**TMEM177 – Transmembrane protein 177, Gallus gallus**

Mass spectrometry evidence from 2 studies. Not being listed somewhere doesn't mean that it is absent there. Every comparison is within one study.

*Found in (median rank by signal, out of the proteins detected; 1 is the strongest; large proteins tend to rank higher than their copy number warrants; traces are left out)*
  chondrogenic micromass culture — no. 4000 of 5900 (1 study)

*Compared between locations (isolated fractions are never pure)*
  Gallus gallus embryo cells | migrasomes (collagen) vs cell body | 1.8× higher (n=3)
  Gallus gallus embryo cells | migrasomes (trypsin) vs cell body | 1.9× higher (n=2)